Title: ADSS1 (Adenylosuccinate synthetase isozyme 1), Bos taurus

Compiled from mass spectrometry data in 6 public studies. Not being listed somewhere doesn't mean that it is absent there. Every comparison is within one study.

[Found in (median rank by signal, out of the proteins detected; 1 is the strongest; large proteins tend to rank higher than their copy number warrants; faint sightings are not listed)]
- longissimus thoracis muscle; #100 of 600 (1 study)
- skeletal muscle; #120 of 580 (2 studies)
- submandibular gland; #970 of 3100 (1 study)
- sperm; #1300 of 2500 (1 study)

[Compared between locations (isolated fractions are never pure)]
- outer cortex region 1 vs outer cortex region 2 [insoluble fraction of lens cortex fiber cells from bovine lenses]: 3.3-fold lower (n=4)
- outer cortex region 1 vs outer cortex region 2 [soluble fraction of lens cortex fiber cells from bovine lenses]: 4.5-fold lower (n=4)